**Proteins co-purifying with the IRGQ–GABARAPL2 complex in untreated human HEK293T cells**

IRGQ is an autophagy receptor with two LC3-interacting (LIR) motifs, one of which binds the ATG8-family protein GABARAPL2 with high selectivity. In bimolecular complementation affinity purification, IRGQ and GABARAPL2 each carry one half of the Venus fluorescent protein. Venus is rebuilt only when the two proteins bind each other, so a GFP-trap nanobody pulls down the assembled complex with its partners. Pull-downs from untreated cells are compared with pull-downs of a Venus-fragment control construct.

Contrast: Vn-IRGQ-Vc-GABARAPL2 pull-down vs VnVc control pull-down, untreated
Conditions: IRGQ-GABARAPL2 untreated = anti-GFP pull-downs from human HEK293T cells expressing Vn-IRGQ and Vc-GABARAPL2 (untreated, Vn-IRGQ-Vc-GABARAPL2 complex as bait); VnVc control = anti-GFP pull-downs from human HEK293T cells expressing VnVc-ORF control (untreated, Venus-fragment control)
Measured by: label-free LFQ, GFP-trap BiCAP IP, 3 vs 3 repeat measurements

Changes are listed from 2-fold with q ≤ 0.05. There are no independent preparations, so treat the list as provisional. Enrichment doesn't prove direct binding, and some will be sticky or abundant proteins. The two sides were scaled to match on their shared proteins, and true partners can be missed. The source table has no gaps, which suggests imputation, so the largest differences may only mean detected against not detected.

Of 2490 proteins tested, 8 were enriched.

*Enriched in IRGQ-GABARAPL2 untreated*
gene	name	fold change	same direction in
GABARAPL2	Gamma-aminobutyric acid receptor-associated protein-like 2	6700-fold	3/3
IRGQ	Immunity-related GTPase family Q protein	3200-fold	3/3
MAP1LC3B/MAP1LC3B2	Microtubule-associated protein 1 light chain 3 beta	470-fold	3/3
MAOB	Amine oxidase [flavin-containing] B	110-fold	3/3
UQCRQ	Cytochrome b-c1 complex subunit 8	18-fold	3/3
ATG3	Ubiquitin-like-conjugating enzyme ATG3	16-fold	3/3
CSTF3	Cleavage stimulation factor subunit 3	9.3-fold	3/3
PSMD13	26S proteasome non-ATPase regulatory subunit 13	9-fold	3/3

Besides the two baits, the ATG8-family protein LC3B and the E2-like lipidation enzyme ATG3 are strongly enriched. This fits the idea that the complex brings ATG8 proteins together with the machinery that attaches them to membranes. MAOB and the complex III subunit UQCRQ are mitochondrial proteins, and co-purification does not show that they bind directly.